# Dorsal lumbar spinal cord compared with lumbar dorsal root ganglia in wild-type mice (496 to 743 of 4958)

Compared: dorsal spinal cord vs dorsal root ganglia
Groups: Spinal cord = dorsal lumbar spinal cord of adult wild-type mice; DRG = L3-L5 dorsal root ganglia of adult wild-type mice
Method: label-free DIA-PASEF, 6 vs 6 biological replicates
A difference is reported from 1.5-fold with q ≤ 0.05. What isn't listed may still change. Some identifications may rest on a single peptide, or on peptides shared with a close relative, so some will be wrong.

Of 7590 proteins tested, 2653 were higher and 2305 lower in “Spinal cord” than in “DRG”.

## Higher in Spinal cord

| Gene name | Protein | Fold change | q |
| --- | --- | --- | --- |
| Adam22 | Disintegrin and metalloproteinase domain-containing protein 22 | 10x | 2e-15 |
| Abat | 4-aminobutyrate aminotransferase, mitochondrial | 10x | 4e-14 |
| Gpr158 | Metabotropic glycine receptor | 9.7x | 7e-15 |
| Scai | Protein SCAI | 9.6x | 6e-14 |
| Ptprn | Receptor-type tyrosine-protein phosphatase-like N | 9.6x | 1e-13 |
| Cadm2 | Cell adhesion molecule 2 | 9.6x | 2e-13 |
| Mrps30 | Large ribosomal subunit protein mL65 | 9.5x | 2e-15 |
| Snx30 | Sorting nexin-30 | 9.4x | 8e-11 |
| Ephb6 | Ephrin type-B receptor 6 | 9.3x | 5e-11 |
| Gart | Trifunctional purine biosynthetic protein adenosine-3 | 9.3x | 6e-15 |
| Pcsk1 | Neuroendocrine convertase 1 | 9.2x | 9e-11 |
| Vamp1 | Vesicle-associated membrane protein 1 | 9.1x | 6e-09 |
| Hepacam | Hepatic and glial cell adhesion molecule | 9x | 2e-12 |
| Epb41l1 | Band 4.1-like protein 1 | 9x | 4e-14 |
| Cacna2d3 | Voltage-dependent calcium channel subunit alpha-2/delta-3 | 9x | 3e-13 |
| Syt7 | Synaptotagmin-7 | 9x | 4e-13 |
| Nfasc | Neurofascin | 8.9x | 7e-13 |
| Rab13/Rab3a/Rab3b/… | Ras-related protein Rab-13 | 8.9x | 2e-13 |
| Tln2 | Talin-2 | 8.8x | 6e-15 |
| Vars2 | Valine--tRNA ligase, mitochondrial | 8.7x | 6e-14 |
| Necab2 | N-terminal EF-hand calcium-binding protein 2 | 8.7x | 4e-12 |
| Sema4d | Semaphorin-4D | 8.7x | 5e-14 |
| Snph | Syntaphilin | 8.7x | 2e-13 |
| Glrx | Glutaredoxin-1 | 8.6x | 2e-10 |
| Plcl1 | Inactive phospholipase C-like protein 1 | 8.5x | 1e-14 |
| Atp6v1g2 | V-type proton ATPase subunit G 2 | 8.5x | 2e-10 |
| Ca2 | Carbonic anhydrase 2 | 8.4x | 2e-12 |
| Dmxl1 | DmX-like protein 1 | 8.4x | 3e-14 |
| Grin1 | Glutamate receptor ionotropic, NMDA 1 | 8.4x | 7e-12 |
| Arhgef9 | Rho guanine nucleotide exchange factor 9 | 8.4x | 1e-06 |
| Traf3 | TNF receptor-associated factor 3 | 8.3x | 1e-14 |
| Pclo | Protein piccolo | 8.3x | 6e-10 |
| Rph3a | Rabphilin-3A | 8.2x | 4e-13 |
| Slc17a6 | Vesicular glutamate transporter 2 | 8.2x | 5e-11 |
| Dlg4 | Disks large homolog 4 | 8.2x | 6e-14 |
| Sh3gl1/Sh3gl2 | Endophilin-A2 | 8.1x | 1e-12 |
| Rhob | Rho-related GTP-binding protein RhoB | 8.1x | 4e-11 |
| C1qa | Complement C1q subcomponent subunit A | 8x | 6e-13 |
| Gstm7 | Glutathione S-transferase Mu 7 | 8x | 6e-13 |
| Synpr | Synaptoporin | 8x | 2e-12 |
| Septin4 | Septin-4 | 8x | 2e-14 |
| Adgrl1 | Adhesion G protein-coupled receptor L1 | 8x | 9e-13 |
| Lynx1 | Ly-6/neurotoxin-like protein 1 | 7.9x | 3e-09 |
| Ndufa1 | NADH dehydrogenase [ubiquinone] 1 alpha subcomplex subunit 1 | 7.9x | 9e-12 |
| Slc4a7 | Sodium bicarbonate cotransporter 3 | 7.8x | 2e-09 |
| Rab27b | Ras-related protein Rab-27B | 7.8x | 8e-14 |
| Aldoc | Fructose-bisphosphate aldolase C | 7.8x | 1e-14 |
| Klhdc9 | Kelch domain-containing protein 9 | 7.8x | 5e-07 |
| Bmerb1 | bMERB domain-containing protein 1 | 7.8x | 6e-08 |
| Slc1a3 | Excitatory amino acid transporter 1 | 7.8x | 8e-14 |
| Snap91 | Clathrin coat assembly protein AP180 | 7.7x | 8e-16 |
| Rimbp2 | RIMS-binding protein 2 | 7.7x | 9e-12 |
| Fbxo45 | F-box/SPRY domain-containing protein 1 | 7.6x | 1e-09 |
| Arsg | Arylsulfatase G | 7.6x | 8e-10 |
| Acy1 | Aminoacylase-1 | 7.6x | 5e-14 |
| Slc6a17 | Sodium-dependent neutral amino acid transporter SLC6A17 | 7.6x | 2e-14 |
| Myo6 | Unconventional myosin-VI | 7.6x | 1e-13 |
| Gria2 | Glutamate receptor 2 | 7.6x | 2e-12 |
| Stx1a | Syntaxin-1A | 7.6x | 5e-12 |
| Syn3 | Synapsin-3 | 7.6x | 2e-08 |
| Rida | 2-iminobutanoate/2-iminopropanoate deaminase | 7.5x | 7e-13 |
| Adam23 | Disintegrin and metalloproteinase domain-containing protein 23 | 7.5x | 4e-12 |

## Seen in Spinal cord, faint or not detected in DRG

| Gene | Description | Replicates detected |
| --- | --- | --- |
| Mpp3 | MAGUK p55 subfamily member 3 | 6/6 |
| Gjc2 | Gap junction gamma-2 protein | 6/6 |
| Adora1 | Adenosine receptor A1 | 5/6 |
| Lmtk3 | Serine/threonine-protein kinase LMTK3 | 6/6 |
| Adcyap1r1 | Pituitary adenylate cyclase-activating polypeptide type I receptor | 6/6 |
| Phkg1 | Phosphorylase b kinase gamma catalytic chain, skeletal muscle/heart isoform | 6/6 |
| Dgkd | Diacylglycerol kinase delta | 6/6 |
| P2ry1 | P2Y purinoceptor 1 | 6/6 |
| Wnk2 | Serine/threonine-protein kinase WNK2 | 6/6 |
| Mdga2 | MAM domain-containing glycosylphosphatidylinositol anchor protein 2 | 6/6 |
| Slc27a2 | Long-chain fatty acid transport protein 2 | 6/6 |
| Ucp3 | Putative mitochondrial transporter UCP3 | 6/6 |
| Bbox1 | Gamma-butyrobetaine dioxygenase | 6/6 |
| Scg5 | Neuroendocrine protein 7B2 | 6/6 |
| Tyro3 | Tyrosine-protein kinase receptor TYRO3 | 6/6 |
| Smim13 | Small integral membrane protein 13 | 5/6 |
| Gnb3 | Guanine nucleotide-binding protein G(I)/G(S)/G(T) subunit beta-3 | 5/6 |
| Cacng8 | Voltage-dependent calcium channel gamma-8 subunit | 6/6 |
| Cbarp | Voltage-dependent calcium channel beta subunit-associated regulatory protein | 6/6 |
| Kcnj6 | G protein-activated inward rectifier potassium channel 2 | 6/6 |
| C1qtnf4 | Complement C1q tumor necrosis factor-related protein 4 | 6/6 |
| Ramp1 | Receptor activity-modifying protein 1 | 6/6 |
| Grin2d | Glutamate receptor ionotropic, NMDA 2D | 6/6 |
| Hoxb6/Hoxb8/Hoxb9 | Homeobox protein Hox-B6 | 6/6 |
| Rell2 | RELT-like protein 2 | 6/6 |
| Dusp28 | Dual specificity phosphatase 28 | 6/6 |
| Kcnj16 | Inward rectifier potassium channel 16 | 6/6 |
| Prrt1 | Proline-rich transmembrane protein 1 | 6/6 |
| C2cd4c | C2 calcium-dependent domain-containing protein 4C | 6/6 |
| Slc7a8 | Large neutral amino acids transporter small subunit 2 | 6/6 |
| Akap5 | A-kinase anchor protein 5 | 6/6 |
| Dab1 | Disabled homolog 1 | 5/6 |
| Slc7a11 | Cystine/glutamate transporter | 6/6 |
| Slc15a2 | Solute carrier family 15 member 2 | 6/6 |
| Steap2 | Metalloreductase STEAP2 | 6/6 |
| Grm1 | Metabotropic glutamate receptor 1 | 6/6 |
| Zdhhc5 | Palmitoyltransferase ZDHHC5 | 6/6 |
| Ptpn5 | Tyrosine-protein phosphatase non-receptor type 5 | 6/6 |
| Qpct | Glutaminyl-peptide cyclotransferase | 6/6 |
| Exoc3l4 | Exocyst complex component 3-like protein 4 | 6/6 |
| Shisa6 | Protein shisa-6 | 6/6 |
| Tph2 | Tryptophan 5-hydroxylase 2 | 6/6 |
| Matk | Megakaryocyte-associated tyrosine-protein kinase | 6/6 |
| Spag1 | Sperm-associated antigen 1 | 6/6 |
| Lingo1 | Leucine-rich repeat and immunoglobulin-like domain-containing nogo receptor-interacting protein 1 | 6/6 |
| Igsf1 | Immunoglobulin superfamily member 1 | 6/6 |
| Olfm3 | Noelin-3 | 6/6 |
| Pgk2 | Phosphoglycerate kinase 2 | 5/6 |
| Rnd2 | Rho-related GTP-binding protein RhoN | 6/6 |
| Luzp2 | Leucine zipper protein 2 | 6/6 |
| Malrd1 | MAM and LDL-receptor class A domain-containing protein 1 | 5/6 |
| Tacr1 | Substance-P receptor | 6/6 |
| Plppr4 | Phospholipid phosphatase-related protein type 4 | 6/6 |
| Napepld | N-acyl-phosphatidylethanolamine-hydrolyzing phospholipase D | 6/6 |
| Pianp | PILR alpha-associated neural protein | 6/6 |
| Ccdc177 | Coiled-coil domain-containing protein 177 | 6/6 |
| Nrsn1 | Neurensin-1 | 6/6 |
| Pgpep1 | Pyroglutamyl-peptidase 1 | 6/6 |
| Aass | Alpha-aminoadipic semialdehyde synthase, mitochondrial | 6/6 |
| Phyhd1 | Phytanoyl-CoA dioxygenase domain-containing protein 1 | 6/6 |
| Begain | Brain-enriched guanylate kinase-associated protein | 6/6 |
| Ubtd2 | Ubiquitin domain-containing protein 2 | 6/6 |

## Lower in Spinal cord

| Gene | Description | Fold change | q |
| --- | --- | --- | --- |
| Cavin2 | Caveolae-associated protein 2 | 7.2x | 4e-14 |
| Slc36a1 | Proton-coupled amino acid transporter 1 | 7.2x | 5e-08 |
| Hspg2 | Basement membrane-specific heparan sulfate proteoglycan core protein | 7.2x | 2e-12 |
| Cp | Ceruloplasmin | 7.2x | 6e-14 |
| S100a11 | Protein S100-A11 | 7.2x | 2e-11 |
| Dag1 | Dystroglycan 1 | 7.1x | 1e-12 |
| Col6a1 | Collagen alpha-1(VI) chain | 7.1x | 1e-11 |
| Kng1 | Kininogen-1 | 7.1x | 1e-12 |
| Iars1 | Isoleucine--tRNA ligase, cytoplasmic | 7.1x | 3e-14 |
| Iqgap1 | Ras GTPase-activating-like protein IQGAP1 | 7.1x | 2e-15 |
| Dbi | Acyl-CoA-binding protein | 7x | 6e-08 |
| Serpinh1 | Serpin H1 | 7x | 2e-14 |
| Lamc3 | Laminin subunit gamma-3 | 7x | 2e-12 |
| Abca9 | ATP-binding cassette sub-family A member 9 | 6.9x | 3e-12 |
| Igh-3 |  | 6.9x | 1e-08 |
| Tap2 | Antigen peptide transporter 2 | 6.9x | 8e-10 |
| Cbln4 | Cerebellin-4 | 6.9x | 6e-09 |
| Serpina1a/Serpina1c | Alpha-1-antitrypsin 1-1 | 6.8x | 5e-10 |
| Pml | Protein PML | 6.8x | 2e-12 |
| Nid2 | Nidogen-2 | 6.7x | 2e-12 |
| Mup2 | Major urinary protein 2 | 6.7x | 6e-08 |
| H2-K1 |  | 6.6x | 5e-10 |
| Nek1 | Serine/threonine-protein kinase Nek1 | 6.6x | 4e-14 |
| Nes | Nestin | 6.6x | 1e-11 |
| Lamb2 | Laminin subunit beta-2 | 6.6x | 6e-13 |
| Nectin2 | Nectin-2 | 6.6x | 2e-11 |
| Serpina1d | Alpha-1-antitrypsin 1-4 | 6.6x | 4e-09 |
| Sntb1 | Beta-1-syntrophin | 6.6x | 9e-13 |
| Hrg | Histidine-rich glycoprotein | 6.5x | 1e-11 |
| Ercc3 | General transcription and DNA repair factor IIH helicase/translocase subunit XPB | 6.5x | 6e-09 |
| Tsc22d1 | TSC22 domain family protein 1 | 6.5x | 1e-12 |
| Pcbp3 | Poly(rC)-binding protein 3 | 6.5x | 1e-11 |
| Zdhhc6 | Palmitoyltransferase ZDHHC6 | 6.5x | 3e-11 |
| Ipo8 | Importin-8 | 6.5x | 1e-12 |
| Niban2 | Protein Niban 2 | 6.5x | 9e-15 |
| Qsox1 | Sulfhydryl oxidase 1 | 6.4x | 5e-09 |
| Hpx | Hemopexin | 6.4x | 2e-08 |
| Usp13 | Ubiquitin carboxyl-terminal hydrolase 13 | 6.4x | 2e-13 |
| Col4a1 | Collagen alpha-1(IV) chain | 6.4x | 2e-09 |
| Ldb2 | LIM domain-binding protein 2 | 6.3x | 2e-07 |
| Niban1 | Protein Niban 1 | 6.3x | 4e-15 |
| H2ac11/H2ac12/H2ac13/… | Histone H2A type 1-G | 6.2x | 3e-05 |
| Ybx1 | Y-box-binding protein 1 | 6.2x | 3e-09 |
| Ret | Proto-oncogene tyrosine-protein kinase receptor Ret | 6.2x | 1e-14 |
| Ogfod3 | 2-oxoglutarate and iron-dependent oxygenase domain-containing protein 3 | 6.2x | 5e-11 |
| Chka | Choline kinase alpha | 6.2x | 5e-09 |
| Cgnl1 | Cingulin-like protein 1 | 6.1x | 4e-11 |
| Tmem259 | Membralin | 6.1x | 1e-09 |
| C8b | Complement component C8 beta chain | 6.1x | 3e-06 |
| Myo1a/Myo1b | Unconventional myosin-Ia | 6.1x | 2e-11 |
| Asb6 | Ankyrin repeat and SOCS box protein 6 | 6.1x | 8e-12 |
| Exosc1 | Exosome complex component CSL4 | 6.1x | 2e-12 |
| Mfap2 | Microfibrillar-associated protein 2 | 6.1x | 8e-07 |
| Clip4 | CAP-Gly domain-containing linker protein 4 | 6.1x | 4e-12 |
| Lgals1 | Galectin-1 | 6.1x | 1e-11 |
| Serpinf2 | Alpha-2-antiplasmin | 6.1x | 2e-11 |
| Serpina6 | Corticosteroid-binding globulin | 6x | 9e-07 |
| Dnajc15 | DnaJ homolog subfamily C member 15 | 6x | 4e-08 |
| Ngfr | Tumor necrosis factor receptor superfamily member 16 | 6x | 9e-11 |
| Ptma | Prothymosin alpha | 6x | 7e-09 |
| Orm1 | Alpha-1-acid glycoprotein 1 | 6x | 1e-08 |
| Cav2 | Caveolin-2 | 6x | 8e-11 |

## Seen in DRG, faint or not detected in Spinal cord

| Gene | Name | Replicates detected |
| --- | --- | --- |
| Poglut2 | Protein O-glucosyltransferase 2 | 6/6 |
| Plscr4 | Phospholipid scramblase 4 | 6/6 |
| Toe1 | Target of EGR1 protein 1 | 6/6 |
| Slain2 | SLAIN motif-containing protein 2 | 6/6 |
| Ica |  | 6/6 |
| Ephb4 | Ephrin type-B receptor 4 | 6/6 |
| Mpped1/Mpped2 | Metallophosphoesterase domain-containing protein 1 | 5/6 |
| Afap1l2 | Actin filament-associated protein 1-like 2 | 6/6 |
| Nbn | Nibrin | 5/6 |
| Ssbp3 | Single-stranded DNA-binding protein 3 | 6/6 |
| Tox4 | TOX high mobility group box family member 4 | 6/6 |
| Serpina10 | Protein Z-dependent protease inhibitor | 6/6 |
| Fkbp7 | Peptidyl-prolyl cis-trans isomerase FKBP7 | 6/6 |
| Rskr | Ribosomal protein S6 kinase-related protein | 5/6 |
| Fhl3 | Four and a half LIM domains protein 3 | 6/6 |
| Frk | Tyrosine-protein kinase FRK | 5/6 |
| Tapbpl | Tapasin-related protein | 6/6 |
| Jchain | Immunoglobulin J chain | 6/6 |
| Fkbp10 | Peptidyl-prolyl cis-trans isomerase FKBP10 | 6/6 |
| Gcnt2 | N-acetyllactosaminide beta-1,6-N-acetylglucosaminyl-transferase | 6/6 |
| Azgp1 | Zinc-alpha-2-glycoprotein | 6/6 |
| Mmp20 | Matrix metalloproteinase-20 | 6/6 |
| Rrp9 | U3 small nucleolar RNA-interacting protein 2 | 6/6 |
| Tarbp2 | RISC-loading complex subunit TARBP2 | 6/6 |
| Ice1/Xpnpep1 | Little elongation complex subunit 1 | 6/6 |
| Fhl2 | Four and a half LIM domains protein 2 | 6/6 |
| Mthfd2 | Bifunctional methylenetetrahydrofolate dehydrogenase/cyclohydrolase, mitochondrial | 6/6 |
| Fbn2 | Fibrillin-2 | 6/6 |
| Lbp | Lipopolysaccharide-binding protein | 6/6 |
| Ecm1 | Extracellular matrix protein 1 | 6/6 |
| Naa38 | N-alpha-acetyltransferase 38, NatC auxiliary subunit | 6/6 |
| Obscn | Obscurin | 6/6 |
| Mov10 | Putative helicase MOV-10 | 6/6 |
| Tspyl5 | Testis-specific Y-encoded-like protein 5 | 6/6 |
| Thbs4 | Thrombospondin-4 | 6/6 |
| Arhgap42 | Rho GTPase-activating protein 42 | 6/6 |
| Ces2c | Acylcarnitine hydrolase | 6/6 |
| Ltbp1 | Latent-transforming growth factor beta-binding protein 1 | 6/6 |
| Tram1 | Translocating chain-associated membrane protein 1 | 6/6 |
| Vnn1 | Pantetheinase | 6/6 |
| Dok4 | Docking protein 4 | 6/6 |
| Sfrp5 | Secreted frizzled-related protein 5 | 5/6 |
| Col16a1 | Collagen alpha-1(XVI) chain | 6/6 |
| Smarcd2 | SWI/SNF-related matrix-associated actin-dependent regulator of chromatin subfamily D member 2 | 6/6 |
| Ccdc102a | Coiled-coil domain-containing protein 102A | 6/6 |
| Tasor | Protein TASOR | 5/6 |
| Ambp | Protein AMBP | 6/6 |
| Mocos | Molybdenum cofactor sulfurase | 5/6 |
| Hp | Haptoglobin | 6/6 |
| Crabp2 | Cellular retinoic acid-binding protein 2 | 6/6 |
| Rab39a | Ras-related protein Rab-39A | 6/6 |
| Piezo2 | Piezo-type mechanosensitive ion channel component 2 | 5/6 |
| Pdlim7 | PDZ and LIM domain protein 7 | 6/6 |
| Rbm12b1/Rbm12b2 | RNA-binding protein 12B-A | 6/6 |
| Yipf1 | Protein YIPF1 | 5/6 |
| Hmgn3 | High mobility group nucleosome-binding domain-containing protein 3 | 6/6 |
| Abhd2 | Monoacylglycerol lipase ABHD2 | 6/6 |
| Sidt2 | SID1 transmembrane family member 2 | 6/6 |
| Pex11a | Peroxisomal membrane protein 11A | 6/6 |
| Pxdn | Peroxidasin homolog | 6/6 |
| Farp2 | FERM, ARHGEF and pleckstrin domain-containing protein 2 | 6/6 |
| Galnt14 | Polypeptide N-acetylgalactosaminyltransferase 14 | 6/6 |